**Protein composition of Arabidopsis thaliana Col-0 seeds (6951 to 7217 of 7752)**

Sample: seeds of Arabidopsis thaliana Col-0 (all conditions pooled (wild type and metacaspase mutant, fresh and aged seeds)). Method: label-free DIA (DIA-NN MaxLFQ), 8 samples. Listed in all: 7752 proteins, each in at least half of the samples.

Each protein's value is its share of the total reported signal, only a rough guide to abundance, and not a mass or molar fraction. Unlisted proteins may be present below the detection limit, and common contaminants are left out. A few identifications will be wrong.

rank	gene_name	protein	abundance (ppm)	seen_in
6951	AMP1	Probable glutamate carboxypeptidase AMP1	2.8	7/8
6952	gene1000	Gene1000 protein	2.8	6/8
6953	KINUA	Kinesin-like protein KIN-UA	2.8	6/8
6954	WRKY3	Probable WRKY transcription factor 3	2.7	8/8
6955	CPRD49	GDSL esterase/lipase CPRD49	2.7	5/8
6956	WDL4	Protein WVD2-like 4	2.7	8/8
6957	At1g28700	Expressed protein	2.7	8/8
6958	At5g22200	Late embryogenesis abundant (LEA) hydroxyproline-rich glycoprotein family	2.7	7/8
6959	CBC1	Serine/threonine-protein kinase 54	2.7	6/8
6960	GGT3	Glutathione hydrolase 3	2.7	7/8
6961	FKGP	Bifunctional fucokinase/GDP-fucose pyrophosphorylase	2.7	8/8
6962	At3g57780	Nucleolar-like protein	2.7	5/8
6963	LOH2	Ceramide synthase LOH2	2.7	8/8
6964	URH1	Uridine nucleosidase 1	2.7	8/8
6965	At4g07990	Chaperone DnaJ-domain superfamily protein	2.7	8/8
6966	At1g60990	Putative transferase At1g60990, chloroplastic	2.7	6/8
6967	BPL5	At5g46870	2.7	8/8
6968	FPGS2	Folylpolyglutamate synthase	2.7	8/8
6969	JMJ24	E3 ubiquitin-protein ligase JMJ24	2.7	8/8
6970	At1g66850	At1g66850	2.7	4/8
6971	DL3800W	OBP33pep like protein	2.7	8/8
6972	At4g21700	RING-type E3 ubiquitin transferase	2.7	7/8
6973	At1g54500	At1g54500/F20D21_31	2.7	7/8
6974	LPXC1/LPXC5/LPXC2/…	Probable UDP-3-O-acyl-N-acetylglucosamine deacetylase 1, mitochondrial	2.7	5/8
6975	At5g17510	Glutamine-rich protein	2.7	8/8
6976	CYP21-1	Peptidyl-prolyl cis-trans isomerase CYP21-1	2.7	8/8
6977	NSUN5	25S rRNA (cytosine-C(5))-methyltransferase NSUN5	2.7	8/8
6978	NUDT23	Nudix hydrolase 23, chloroplastic	2.7	8/8
6979	NAT7	Nucleobase-ascorbate transporter 7	2.7	8/8
6980	BPM5	BTB/POZ and MATH domain-containing protein 5	2.7	6/8
6981	MES1	Methylesterase 1	2.7	7/8
6982	At5g10580	DUF599 domain-containing protein	2.7	7/8
6983	SDH3-1/SDH3-2	Succinate dehydrogenase subunit 3-1, mitochondrial	2.7	8/8
6984	BZIP30	bZIP transcription factor 30	2.7	4/8
6985	At4g31930	AT4g31930/F10N7_260	2.7	8/8
6986	DL3547C	AT4G15010 protein	2.7	8/8
6987	MNF13.19	Transmembrane protein	2.7	8/8
6988	At3g08620	KH domain-containing protein At3g08620	2.7	8/8
6989	At5g14710	Proteasome assembly chaperone-like protein	2.7	8/8
6990	DTX45	Protein DETOXIFICATION 45, chloroplastic	2.7	7/8
6991	PTAC3	Plastid transcriptionally active 3	2.7	8/8
6992	At2g05790	glucan endo-1,3-beta-D-glucosidase	2.7	8/8
6993	ATS1	Glycerol-3-phosphate acyltransferase, chloroplastic	2.7	8/8
6994	At4g11160	Translation initiation factor IF-2, mitochondrial	2.7	8/8
6995	At4g12770	Auxilin-related protein 2	2.7	7/8
6996	ACA11	Putative calcium-transporting ATPase 11, plasma membrane-type	2.7	6/8
6997	At2g31710	Vacuolar ATPase assembly integral membrane protein VMA21 homolog	2.7	7/8
6998	VAMP711	Vesicle-associated membrane protein 711	2.7	8/8
6999	GRF11	14-3-3-like protein GF14 omicron	2.7	6/8
7000	At1g49730	Probable receptor-like protein kinase At1g49730	2.7	8/8
7001	TCX5	Protein tesmin/TSO1-like CXC 5	2.6	8/8
7002	At3g19810	Large ribosomal RNA subunit accumulation protein YCED homolog 1, chloroplastic	2.6	8/8
7003	PGLP2	Phosphoglycolate phosphatase 2	2.6	7/8
7004	NFYA1	Nuclear transcription factor Y subunit A-1	2.6	8/8
7005	At5g10695	Methionyl-tRNA synthetase	2.6	5/8
7006	SPL14	Squamosa promoter-binding-like protein 14	2.6	8/8
7007	At1g06840	Probable LRR receptor-like serine/threonine-protein kinase At1g06840	2.6	7/8
7008	At4g27720	Molybdate-anion transporter	2.6	7/8
7009	HAG1	Histone acetyltransferase GCN5	2.6	8/8
7010	TFB1-1	General transcription and DNA repair factor IIH subunit TFB1-1	2.6	8/8
7011	At2g47020	Peptide chain release factor 1, mitochondrial	2.6	7/8
7012	At1g74530	Transmembrane protein	2.6	8/8
7013	CXE11	Probable carboxylesterase 11	2.6	8/8
7014	FDH	3-ketoacyl-CoA synthase 10	2.6	8/8
7015	KINB1	SNF1-related protein kinase regulatory subunit beta-1	2.6	8/8
7016	SPX4	SPX domain-containing protein 4	2.6	8/8
7017	UGT89A2	UDP-glycosyltransferase 89A2	2.6	8/8
7018	4CLL9	4-coumarate--CoA ligase-like 9	2.6	8/8
7019	At1g78180	Probable mitochondrial adenine nucleotide transporter BTL2	2.6	8/8
7020	GRIP	Protein GRIP	2.6	8/8
7021	ABCC3	ABC transporter C family member 3	2.6	7/8
7022	4CLL5	Peroxisomal OPC-8:0-CoA ligase 1	2.6	8/8
7023	MHF15.5	At5g06430	2.6	8/8
7024	At4g27530	At4g27530	2.6	4/8
7025	F18K10.11	F18K10.11 protein	2.6	8/8
7026	CAR1	Protein C2-DOMAIN ABA-RELATED 1	2.6	5/8
7027	HOL3	Probable thiol methyltransferase 2	2.6	8/8
7028	RAF1.2	Rubisco accumulation factor 1.2, chloroplastic	2.6	8/8
7029	At4g10140	Transmembrane protein	2.6	7/8
7030	VIP4	Protein LEO1 homolog	2.6	8/8
7031	FTSH9	ATP-dependent zinc metalloprotease FTSH 9, chloroplastic	2.6	8/8
7032	GID1A	Gibberellin receptor GID1A	2.6	8/8
7033	OEX1	5'-3' exonuclease family protein	2.6	8/8
7034	RH22	DEAD-box ATP-dependent RNA helicase 22	2.6	5/8
7035	HSP17.6	17.6 kDa class II heat shock protein	2.6	5/8
7036	TBL13	Protein trichome birefringence-like 13	2.6	8/8
7037	GFT1	GDP-fucose transporter 1	2.6	7/8
7038	At5g33370	GDSL esterase/lipase At5g33370	2.5	4/8
7039	At1g76460	RNA-binding (RRM/RBD/RNP motifs) family protein	2.5	7/8
7040	At1g73390	At1g73390	2.5	6/8
7041	SNL1	Paired amphipathic helix protein Sin3-like 1	2.5	8/8
7042	PILS3	Protein PIN-LIKES 3	2.5	8/8
7043	MXI10.5	Zinc transporter	2.5	6/8
7044	PPK4	non-specific serine/threonine protein kinase	2.5	8/8
7045	PBL1	Probable serine/threonine-protein kinase PBL1	2.5	8/8
7046	At3g12860	Nucleolar protein 56	2.5	8/8
7047	HUB1	E3 ubiquitin-protein ligase BRE1-like 1	2.5	7/8
7048	PME60	Probable pectinesterase/pectinesterase inhibitor 60	2.5	7/8
7049	NF-YB11	DNA polymerase II subunit B4	2.5	8/8
7050	BHLH130	Transcription factor bHLH130	2.5	7/8
7051	At4g37020	Initiation factor 4A-like protein	2.5	8/8
7052	AITR6	Emb|CAB62340.1	2.5	8/8
7053	MIF21.13	Rrp15p protein	2.5	8/8
7054	BGAL1	Beta-galactosidase 1	2.5	7/8
7055	ATG18G	Autophagy-related protein 18g	2.5	8/8
7056	RKL1	Probable inactive receptor kinase At1g48480	2.5	8/8
7057	XPB1/XPB2	General transcription and DNA repair factor IIH helicase/translocase subunit XPB1	2.5	8/8
7058	APL3	Glucose-1-phosphate adenylyltransferase large subunit 3, chloroplastic	2.5	6/8
7059	CYP706A1	Cytochrome P450, family 706, subfamily A, polypeptide 1	2.5	4/8
7060	At1g58025	DNA-binding bromodomain-containing protein	2.5	8/8
7061	SFC1	Mitochondrial succinate-fumarate transporter 1	2.5	8/8
7062	MAC12.24	AT5g13810/MAC12_24	2.5	8/8
7063	At4g33940	ARM repeat superfamily protein	2.5	8/8
7064	At1g12570	At1g12570	2.5	4/8
7065	LIL3.1	Light-harvesting complex-like protein 3 isotype 1, chloroplastic	2.5	5/8
7066	At5g10770	Aspartyl protease family protein At5g10770	2.5	4/8
7067	MED12	Mediator of RNA polymerase II transcription subunit 12	2.5	7/8
7068	At1g06510	Forkhead-associated domain protein	2.5	8/8
7069	At1g80940	Snf1 kinase interactor-like protein	2.5	7/8
7070	At3g20720	Amino-terminal region of chorein	2.5	8/8
7071	At5g59410	At5g59410	2.5	8/8
7072	At1g09310	T31J12.3 protein	2.5	8/8
7073	ABR1	Ethylene-responsive transcription factor ABR1	2.5	4/8
7074	ABHD11	Alpha/beta-Hydrolases superfamily protein	2.5	4/8
7075	XEG113	Arabinosyltransferase XEG113	2.4	7/8
7076	ATSPEN2	RNA recognition motif (RRM)-containing protein	2.4	6/8
7077	RH13	DEAD-box ATP-dependent RNA helicase 13	2.4	8/8
7078	PDP1	PWWP domain-containing protein 1	2.4	8/8
7079	CRL	Chromophore lyase CRL, chloroplastic	2.4	7/8
7080	At5g64680	Mediator-associated protein 2	2.4	7/8
7081	WSS1B	Zinc metalloproteinase-like protein	2.4	8/8
7082	At5g16060	COX assembly mitochondrial protein	2.4	7/8
7083	At3g03560	Uncharacterized protein	2.4	7/8
7084	OEP91	GAG1At protein	2.4	7/8
7085	At3g10030	UMP kinase	2.4	8/8
7086	At3g01400	ARM repeat superfamily protein	2.4	8/8
7087	SNX5	Phox (PX) domain-containing protein	2.4	8/8
7088	DYRKP-2A	Protein kinase superfamily protein	2.4	8/8
7089	MLN1.18	At5g44250	2.4	8/8
7090	EMB3135	Harpin-induced protein	2.4	7/8
7091	HPTG1	Hydroxyproline O-galactosyltransferase HPGT1	2.4	7/8
7092	EMB1974	NHL domain-containing protein	2.4	8/8
7093	At4g11410	NAD(P)-binding Rossmann-fold superfamily protein	2.4	8/8
7094	IGMT4	Indole glucosinolate O-methyltransferase 4	2.4	4/8
7095	TAF9	Transcription initiation factor TFIID subunit 9	2.4	8/8
7096	At5g56369	Putative defensin-like protein 283	2.4	8/8
7097	At5g20600	AT5g20600/F7C8_190	2.4	8/8
7098	OFUT31	O-fucosyltransferase 31	2.4	8/8
7099	RBM25	RNA-binding motif protein 25	2.4	6/8
7100	CIPK8	CBL-interacting serine/threonine-protein kinase 8	2.4	8/8
7101	AHA3	ATPase 3, plasma membrane-type	2.4	8/8
7102	At5g49900	Non-lysosomal glucosylceramidase	2.4	7/8
7103	CTR1	Serine/threonine-protein kinase CTR1	2.4	7/8
7104	embryo defective 1353	Golgin family A protein	2.4	6/8
7105	At4g26860	Pyridoxal phosphate homeostasis protein	2.4	6/8
7106	DIR1	Dirigent protein 1	2.4	8/8
7107	RRP6L3	Protein RRP6-like 3	2.4	8/8
7108	DL3025C	Zinc ion binding protein	2.4	6/8
7109	NOP2C	rRNA (cytosine-C(5))-methyltransferase NOP2C	2.4	8/8
7110	OTU11	OVARIAN TUMOR DOMAIN-containing deubiquitinating enzyme 11	2.4	5/8
7111	RST1	Protein RST1	2.4	8/8
7112	PIP1-5	Probable aquaporin PIP1-5	2.4	7/8
7113	CAD9	Probable cinnamyl alcohol dehydrogenase 9	2.4	4/8
7114	At5g66470	GTPase ERA-like, chloroplastic	2.4	8/8
7115	At5g59700	Probable receptor-like protein kinase At5g59700	2.4	5/8
7116	At4g19645	At4g19645	2.4	8/8
7117	MXC9.22	AT5g12260/MXC9_22	2.4	8/8
7118	CHR12	Probable ATP-dependent DNA helicase CHR12	2.4	8/8
7119	GASA12	Gibberellin-regulated protein 12	2.4	8/8
7120	UMK2	Probable UMP-CMP kinase 2	2.3	8/8
7121	CYP81D2	Cytochrome P450, family 81, subfamily D, polypeptide 2	2.3	7/8
7122	TRM10	tRNA (guanine(9)-N(1))-methyltransferase	2.3	8/8
7123	CPLS1	ATP-dependent Clp protease adapter protein CLPS1, chloroplastic	2.3	5/8
7124	GRF12	14-3-3-like protein GF14 iota	2.3	4/8
7125	CIP41	COP1-interacting protein 4.1	2.3	8/8
7126	MRG7.21	At5g18250	2.3	8/8
7127	At1g06200	Peptidase S24/S26A/S26B/S26C family protein	2.3	6/8
7128	MED27	Mediator of RNA polymerase II transcription subunit 27	2.3	7/8
7129	OCT4	Organic cation/carnitine transporter 4	2.3	8/8
7130	CALS11	Callose synthase 11	2.3	7/8
7131	RPC14	RNApolymerase 14 kDa subunit	2.3	6/8
7132	At3g04010	glucan endo-1,3-beta-D-glucosidase	2.3	7/8
7133	RD22	BURP domain protein RD22	2.3	6/8
7134	At4g12890	At4g12890	2.3	7/8
7135	NDX	Nodulin homeobox	2.3	5/8
7136	At2g23520	Pyridoxal phosphate (PLP)-dependent transferases superfamily protein	2.3	8/8
7137	PCK2	Phosphoenolpyruvate carboxykinase (ATP) 2	2.3	4/8
7138	DET1	Light-mediated development protein DET1	2.3	8/8
7139	MKP11.10	Alkaline-phosphatase-like family protein	2.3	8/8
7140	ATGLSA2	Cell division related protein-like	2.3	8/8
7141	ARPC1A	Actin-related protein 2/3 complex subunit 1A	2.3	8/8
7142	GSL-OH	Probable 2-oxoacid dependent dioxygenase	2.3	4/8
7143	MTHD	3-hydroxyacyl-[acyl-carrier-protein] dehydratase, mitochondrial	2.3	7/8
7144	At4g29670	Thioredoxin-like 2-2, chloroplastic	2.3	8/8
7145	HUB2	E3 ubiquitin-protein ligase BRE1-like 2	2.3	8/8
7146	KIN7K/KIN7L	Kinesin-like protein KIN-7K, chloroplastic	2.3	8/8
7147	At2g20495	Serine/Threonine-kinase	2.3	6/8
7148	At4g25170	Uncharacterized conserved protein (UCP012943)	2.3	8/8
7149	CKA1	Casein kinase II subunit alpha-1	2.3	4/8
7150	IRE1B	Serine/threonine-protein kinase/endoribonuclease IRE1b	2.3	6/8
7151	ARI8	Probable E3 ubiquitin-protein ligase ARI8	2.3	8/8
7152	YSL7	Probable metal-nicotianamine transporter YSL7	2.3	8/8
7153	At3g15160	AP-5 complex subunit zeta-1	2.3	8/8
7154	At4g08230	Glycine-rich protein	2.3	8/8
7155	At2g25430	Putative clathrin assembly protein At2g25430	2.3	8/8
7156	CDA6	Cytidine deaminase 6	2.3	7/8
7157	PIP2-6	Probable aquaporin PIP2-6	2.3	7/8
7158	HBP5	SOUL heme-binding family protein	2.3	8/8
7159	At5g24340	3'-5' exonuclease domain-containing protein	2.3	6/8
7160	CBP60B	Calmodulin-binding protein 60 B	2.3	7/8
7161	CYS7	Cysteine proteinase inhibitor 7	2.3	7/8
7162	IDD7	Protein indeterminate-domain 7	2.3	8/8
7163	BPL2	RNA-binding (RRM/RBD/RNP motifs) family protein	2.3	8/8
7164	QQT1	GPN-loop GTPase QQT1	2.3	8/8
7165	TPST	Protein-tyrosine sulfotransferase	2.3	7/8
7166	S-ACP-DES6	Stearoyl-[acyl-carrier-protein] 9-desaturase 6, chloroplastic	2.3	5/8
7167	TAF15	Transcription initiation factor TFIID subunit 15	2.3	8/8
7168	XK1	D-ribulose kinase	2.3	8/8
7169	AHB2	Anaerobic nitrite reductase AHB2	2.3	8/8
7170	CDA8	Cytidine deaminase 8	2.2	8/8
7171	NCS6	Cytoplasmic tRNA 2-thiolation protein 1	2.2	8/8
7172	MAGL8	Alpha/beta-Hydrolases superfamily protein	2.2	5/8
7173	NTH1	Endonuclease III homolog 1, chloroplastic	2.2	7/8
7174	At5g26800	At5g26800	2.2	6/8
7175	B'GAMMA	Serine/threonine protein phosphatase 2A 59 kDa regulatory subunit B' gamma isoform	2.2	8/8
7176	DRMY1	Homeodomain-like superfamily protein	2.2	8/8
7177	EMB1381	Embryo defective 1381	2.2	6/8
7178	PGIP2	Polygalacturonase inhibitor 2	2.2	4/8
7179	VPS20.2	Vacuolar protein sorting-associated protein 20 homolog 2	2.2	8/8
7180	IDD5	Protein indeterminate-domain 5, chloroplastic	2.2	7/8
7181	PME35	Probable pectinesterase/pectinesterase inhibitor 35	2.2	8/8
7182	GCP4	Gamma-tubulin complex component 4	2.2	8/8
7183	DGK7	Diacylglycerol kinase 7	2.2	7/8
7184	RGIL6	rhamnogalacturonan endolyase	2.2	8/8
7185	PER50	Peroxidase 50	2.2	8/8
7186	DAW1	Transducin/WD40 repeat-like superfamily protein	2.2	8/8
7187	MMS19	MMS19 nucleotide excision repair protein homolog	2.2	8/8
7188	CKL6	Casein kinase 1-like protein 6	2.2	7/8
7189	XI-K	Myosin-17	2.2	7/8
7190	XI-F	Myosin-12	2.2	8/8
7191	ENP1	Bystin	2.2	8/8
7192	TGA6	Transcription factor TGA6	2.2	8/8
7193	RUS3	Protein root UVB sensitive 3	2.2	8/8
7194	PLGG1	Plastidal glycolate/glycerate translocator 1, chloroplastic	2.2	5/8
7195	MDN1	Midasin	2.2	8/8
7196	NUCL2	Nucleolin 2	2.2	7/8
7197	ARC3	Protein ACCUMULATION AND REPLICATION OF CHLOROPLASTS 3, chloroplastic	2.2	8/8
7198	MAGL2	Alpha/beta-Hydrolases superfamily protein	2.2	8/8
7199	NEN2	Protein NEN2	2.2	8/8
7200	At1g31310	Hydroxyproline-rich glycoprotein family protein	2.2	5/8
7201	FAR1	Protein FAR-RED IMPAIRED RESPONSE 1	2.2	8/8
7202	At1g27000	At1g27000/T7N9_6	2.2	6/8
7203	At4g38930		2.2	5/8
7204	UKL5	Uridine kinase-like protein 5	2.2	8/8
7205	At2g23890	HAD-superfamily hydrolase, subfamily IG, 5'-nucleotidase	2.2	8/8
7206	TRB1	Telomere repeat-binding factor 1	2.1	7/8
7207	ESD4	Ubiquitin-like-specific protease ESD4	2.1	8/8
7208	LRR1	Leucine-rich repeat protein 1	2.1	8/8
7209	MBD1	Methyl-CpG-binding domain-containing protein 1	2.1	7/8
7210	SD22	G-type lectin S-receptor-like serine/threonine-protein kinase SD2-2	2.1	5/8
7211	QCR7-2	Cytochrome b-c1 complex subunit 7-2, mitochondrial	2.1	5/8
7212	NYC1	Probable chlorophyll(ide) b reductase NYC1, chloroplastic	2.1	7/8
7213	BCHB	BEACH domain-containing protein B	2.1	7/8
7214	SYN4	Sister chromatid cohesion 1 protein 4	2.1	8/8
7215	At1g76720	Eukaryotic translation initiation factor 5B	2.1	7/8
7216	T17F15.190	DNAJ heat shock family protein	2.1	7/8
7217	MRB17.4	AT5g54540/MRB17_4	2.1	7/8